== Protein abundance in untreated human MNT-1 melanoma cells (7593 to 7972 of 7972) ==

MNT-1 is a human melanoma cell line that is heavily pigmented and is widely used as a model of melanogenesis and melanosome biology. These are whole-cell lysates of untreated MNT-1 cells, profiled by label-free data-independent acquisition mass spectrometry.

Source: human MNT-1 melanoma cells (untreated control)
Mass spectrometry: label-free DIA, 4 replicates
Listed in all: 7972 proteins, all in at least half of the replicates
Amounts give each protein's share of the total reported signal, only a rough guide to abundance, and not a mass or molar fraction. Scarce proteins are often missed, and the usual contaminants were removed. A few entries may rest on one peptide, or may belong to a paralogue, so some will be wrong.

ANGEL1 | 2 ppm
PDCD7 | 2 ppm
CCDC77 | 2 ppm
ETV6 | 2 ppm
PPP1R12B | 2 ppm
CEP95 | 1.9 ppm
PANK1 | 1.9 ppm
SDC4 | 1.9 ppm
UVSSA | 1.9 ppm
ADCK1 | 1.9 ppm
SYTL3 | 1.9 ppm
SPATA2 | 1.9 ppm
E2F6 | 1.9 ppm
BCLAF3 | 1.9 ppm
MTRF1 | 1.9 ppm
P3H3 | 1.9 ppm
RECQL4 | 1.9 ppm
NBEA | 1.9 ppm
CRACD | 1.9 ppm
AUTS2 | 1.9 ppm
SLC35D1 | 1.9 ppm
CCDC32 | 1.9 ppm
ODF2 | 1.9 ppm
ING1 | 1.8 ppm
RHPN2 | 1.8 ppm
TDG | 1.8 ppm
TNFAIP1 | 1.8 ppm
WDR53 | 1.8 ppm
TM2D2 | 1.8 ppm
KLHL25 | 1.8 ppm
ZNF444 | 1.8 ppm
PDP2 | 1.8 ppm
POC5 | 1.8 ppm
SPRY2 | 1.8 ppm
ARL13B | 1.8 ppm
ERBB2 | 1.8 ppm
RCBTB2 | 1.8 ppm
AMOTL1 | 1.8 ppm
CPM | 1.8 ppm
SOCS6 | 1.8 ppm
ZHX3 | 1.8 ppm
FAM53B | 1.8 ppm
PBX1 | 1.8 ppm
METTL4 | 1.8 ppm
FBXO44 | 1.8 ppm
CACNB1 | 1.8 ppm
JMJD4 | 1.8 ppm
CRIP2 | 1.8 ppm
FOXM1 | 1.8 ppm
ESCO1 | 1.8 ppm
TRIB2 | 1.8 ppm
IFT43 | 1.8 ppm
CARMIL2 | 1.8 ppm
MFAP3 | 1.8 ppm
SLC25A38 | 1.8 ppm
NOTCH3 | 1.8 ppm
C14orf119 | 1.8 ppm
ZNF143 | 1.8 ppm
LYSET | 1.8 ppm
BHLHE40 | 1.8 ppm
EPC2 | 1.8 ppm
TMEM102 | 1.8 ppm
DUS4L | 1.7 ppm
PLD2 | 1.7 ppm
PGAP1 | 1.7 ppm
LRFN3 | 1.7 ppm
ALX4 | 1.7 ppm
MED12L | 1.7 ppm
STRADB | 1.7 ppm
PNMA6A | 1.7 ppm
EEIG2 | 1.7 ppm
FBXW2 | 1.7 ppm
PUS10 | 1.7 ppm
FCSK | 1.7 ppm
FAM193A | 1.7 ppm
SPIRE2 | 1.7 ppm
EVI5L | 1.7 ppm
GLCCI1 | 1.7 ppm
TRIP6 | 1.7 ppm
FZR1 | 1.7 ppm
UBE2F | 1.7 ppm
RUSC2 | 1.7 ppm
GAR1 | 1.7 ppm
ADNP2 | 1.7 ppm
TAF3 | 1.7 ppm
CAMKMT | 1.7 ppm
STRADA | 1.7 ppm
WWP1 | 1.7 ppm
GKAP1 | 1.7 ppm
PLA2G12A | 1.7 ppm
NUS1 | 1.7 ppm
SLX4IP | 1.6 ppm
SFR1 | 1.6 ppm
HERPUD2 | 1.6 ppm
CCND3 | 1.6 ppm
STIM2 | 1.6 ppm
TRAF3 | 1.6 ppm
PMS2P11 | 1.6 ppm
SLC9A1 | 1.6 ppm
RPAP2 | 1.6 ppm
ZNF652 | 1.6 ppm
CNRIP1 | 1.6 ppm
FZD1 | 1.6 ppm
ACBD7 | 1.6 ppm
HSH2D | 1.6 ppm
SNAP47 | 1.6 ppm
CCDC28B | 1.6 ppm
ZNHIT3 | 1.6 ppm
BBS1 | 1.6 ppm
TXNDC11 | 1.6 ppm
LCP1 | 1.6 ppm
CBFA2T2 | 1.6 ppm
USB1 | 1.6 ppm
UQCC3 | 1.6 ppm
KCTD18 | 1.6 ppm
TNFRSF19 | 1.6 ppm
GPN2 | 1.6 ppm
NTAQ1 | 1.6 ppm
CCDC85C | 1.5 ppm
MICB | 1.5 ppm
RPUSD1 | 1.5 ppm
CRISPLD1 | 1.5 ppm
APCDD1 | 1.5 ppm
ADAT2 | 1.5 ppm
TRIM13 | 1.5 ppm
RNF115 | 1.5 ppm
NFASC | 1.5 ppm
PSRC1 | 1.5 ppm
BACH1 | 1.5 ppm
CMPK2 | 1.5 ppm
SMCO3 | 1.5 ppm
APOBEC3C | 1.5 ppm
MSL3 | 1.5 ppm
ZNF639 | 1.5 ppm
CTSS | 1.5 ppm
PLEKHG1 | 1.5 ppm
NHERF2 | 1.5 ppm
SCNM1 | 1.5 ppm
FASTK | 1.5 ppm
PLXNA4 | 1.5 ppm
RUBCN | 1.5 ppm
IGSF11 | 1.5 ppm
SPRING1 | 1.5 ppm
RBL2 | 1.5 ppm
UBXN2A | 1.5 ppm
FBXL7 | 1.5 ppm
NOCT | 1.4 ppm
EEF2KMT | 1.4 ppm
RBM41 | 1.4 ppm
KCTD17 | 1.4 ppm
ENPP4 | 1.4 ppm
OTX1 | 1.4 ppm
ZSCAN25 | 1.4 ppm
TMEM260 | 1.4 ppm
SLC36A4 | 1.4 ppm
PTPDC1 | 1.4 ppm
RRAS | 1.4 ppm
ZNF616 | 1.4 ppm
CNNM2 | 1.4 ppm
INPP5E | 1.4 ppm
COL6A2 | 1.4 ppm
SH3RF1 | 1.4 ppm
ENSEMBL:ENSBTAP00000037665 | 1.4 ppm
TBCCD1 | 1.4 ppm
FANCE | 1.4 ppm
ZFAND2B | 1.4 ppm
SKI | 1.4 ppm
DNAAF2 | 1.4 ppm
ZNF445 | 1.4 ppm
CENPE | 1.3 ppm
SRGAP3 | 1.3 ppm
CES2 | 1.3 ppm
NIPA2 | 1.3 ppm
FST | 1.3 ppm
ZNF516 | 1.3 ppm
ZNF511 | 1.3 ppm
TIFA | 1.3 ppm
SYNJ2 | 1.3 ppm
FAT1 | 1.3 ppm
FBXO32 | 1.3 ppm
PKIB | 1.3 ppm
CNTN3 | 1.3 ppm
MFSD14A | 1.3 ppm
PKP2 | 1.3 ppm
ZNF146 | 1.3 ppm
RNF216 | 1.3 ppm
MNT | 1.3 ppm
AMPH | 1.3 ppm
TPGS1 | 1.3 ppm
C2CD2L | 1.3 ppm
ALX1 | 1.3 ppm
GLYCTK | 1.3 ppm
KIFC3 | 1.3 ppm
COQ4 | 1.2 ppm
CRCP | 1.2 ppm
EEF1AKMT1 | 1.2 ppm
ADCY3 | 1.2 ppm
C9orf72 | 1.2 ppm
TRO | 1.2 ppm
SYNPO | 1.2 ppm
SNAPC4 | 1.2 ppm
C2CD3 | 1.2 ppm
UPF3A | 1.2 ppm
PKNOX1 | 1.2 ppm
SDHAF1 | 1.2 ppm
EPC1 | 1.2 ppm
KLHDC2 | 1.2 ppm
MDFIC | 1.2 ppm
RIN3 | 1.2 ppm
MCUB | 1.2 ppm
PIAS3 | 1.2 ppm
EVI5 | 1.2 ppm
THEMIS2 | 1.1 ppm
PWWP2A | 1.1 ppm
E4F1 | 1.1 ppm
BFAR | 1.1 ppm
L3MBTL4 | 1.1 ppm
FGFR2 | 1.1 ppm
POLL | 1.1 ppm
MTF1 | 1.1 ppm
BCAR3 | 1.1 ppm
CEP85 | 1.1 ppm
PATJ | 1.1 ppm
TRIM37 | 1.1 ppm
EGFR | 1.1 ppm
HFE | 1.1 ppm
CERCAM | 1.1 ppm
ZC3H3 | 1.1 ppm
SMIM11 | 1.1 ppm
HASPIN | 1 ppm
ADCY9 | 1 ppm
SIX5 | 1 ppm
CPN1 | 1 ppm
ARHGEF26 | 1 ppm
BCDIN3D | 1 ppm
ACAP3 | 1 ppm
ZNF3 | 1 ppm
CERK | 1 ppm
ADIPOR1 | 1 ppm
AREL1 | 1 ppm
SEZ6L2 | 1 ppm
ABITRAM | 1 ppm
UTP23 | 1 ppm
TMEM175 | 1 ppm
NRSN2 | 0.99 ppm
TRIM34 | 0.98 ppm
ZNF286A | 0.98 ppm
CEP83 | 0.98 ppm
IGSF1 | 0.97 ppm
BTRC | 0.97 ppm
ZNF275 | 0.97 ppm
RWDD3 | 0.97 ppm
CLEC2B | 0.96 ppm
SENP6 | 0.94 ppm
AJUBA | 0.94 ppm
CHD7 | 0.93 ppm
ZSCAN20 | 0.93 ppm
HMGN3 | 0.93 ppm
CCDC138 | 0.93 ppm
FLVCR2 | 0.93 ppm
B4GALT4 | 0.92 ppm
CWF19L2 | 0.92 ppm
NICOL1 | 0.92 ppm
KLHL24 | 0.91 ppm
ZNF697 | 0.91 ppm
ING5 | 0.91 ppm
STK36 | 0.91 ppm
PPM1D | 0.9 ppm
MCM9 | 0.9 ppm
ARV1 | 0.9 ppm
PNMA3 | 0.88 ppm
SLC47A1 | 0.88 ppm
MAST3 | 0.88 ppm
UGT8 | 0.87 ppm
KAT2B | 0.87 ppm
SLC35E2B | 0.87 ppm
MLLT6 | 0.87 ppm
PLEKHJ1 | 0.86 ppm
USP18 | 0.85 ppm
MINAR1 | 0.83 ppm
SNRNP48 | 0.82 ppm
UNKL | 0.81 ppm
FBXW5 | 0.81 ppm
SUPT3H | 0.8 ppm
TATDN3 | 0.79 ppm
CCDC61 | 0.79 ppm
ZBTB4 | 0.78 ppm
FBXW9 | 0.77 ppm
RNF6 | 0.77 ppm
NTN1 | 0.76 ppm
CASP9 | 0.75 ppm
USP27X | 0.75 ppm
ADAT3 | 0.74 ppm
TMEM242 | 0.74 ppm
PLA2G4B | 0.74 ppm
RHBDF2 | 0.74 ppm
BBS5 | 0.74 ppm
BNIP3 | 0.73 ppm
CACNA2D1 | 0.73 ppm
KNDC1 | 0.73 ppm
ARSL | 0.73 ppm
EN2 | 0.72 ppm
ADGRL2 | 0.71 ppm
BRSK1 | 0.71 ppm
PRDM15 | 0.69 ppm
CPEB4 | 0.69 ppm
ITGA1 | 0.68 ppm
ZNF224 | 0.67 ppm
RFX2 | 0.66 ppm
JARID2 | 0.65 ppm
C2CD2 | 0.64 ppm
COL4A1 | 0.61 ppm
SALL1 | 0.59 ppm
RCHY1 | 0.59 ppm
AGAP1 | 0.58 ppm
ADPRM | 0.57 ppm
MYD88 | 0.57 ppm
PLCL2 | 0.57 ppm
SLC1A3 | 0.57 ppm
INTS15 | 0.56 ppm
CHST12 | 0.56 ppm
CREB3L2 | 0.52 ppm
PORCN | 0.52 ppm
TMEM39A | 0.52 ppm
AKIRIN1 | 0.52 ppm
ADGRG1 | 0.51 ppm
POLK | 0.5 ppm
ZNF816 | 0.48 ppm
BCORL1 | 0.46 ppm
TACC2 | 0.45 ppm
NPHP1 | 0.45 ppm
BOD1 | 0.44 ppm
TFDP2 | 0.42 ppm
PPFIA2 | 0.42 ppm
TSC22D3 | 0.41 ppm
KDELR2 | 0.41 ppm
ULK4 | 0.41 ppm
CEP72 | 0.4 ppm
ZNF354A | 0.4 ppm
IRF4 | 0.39 ppm
E2F7 | 0.38 ppm
EXTL2 | 0.38 ppm
ATRNL1 | 0.38 ppm
TCF3 | 0.37 ppm
PAQR4 | 0.36 ppm
ZRANB3 | 0.35 ppm
RIT1 | 0.34 ppm
AGBL1 | 0.33 ppm
SH2B2 | 0.33 ppm
ZNF417/ZNF587 | 0.33 ppm
KPNA7 | 0.33 ppm
SPIN2A/SPIN2B | 0.33 ppm
VPS37B | 0.32 ppm
TADA2A | 0.32 ppm
PLPPR4 | 0.3 ppm
CDK18 | 0.29 ppm
CACNA1G | 0.29 ppm
PUSL1 | 0.28 ppm
CLDN23 | 0.28 ppm
IFI30 | 0.28 ppm
METTL22 | 0.27 ppm
SYNPO2 | 0.27 ppm
ARHGAP31 | 0.26 ppm
ZBTB17 | 0.25 ppm
ZFAND3 | 0.24 ppm
SNAPC3 | 0.23 ppm
TRMT10A | 0.2 ppm
CENPX | 0.19 ppm
F10 | 0.18 ppm
ZNF597 | 0.16 ppm
TEAD4 | 0.15 ppm
SCGB1D1 | 0.14 ppm
SLF1 | 0.14 ppm
MAP3K15 | 0.14 ppm
WDTC1 | 0.14 ppm
APBA1 | 0.12 ppm
FGGY | 0.12 ppm
MAP3K6 | 0.12 ppm
MYH15 | 0.11 ppm
JAG1 | 0.097 ppm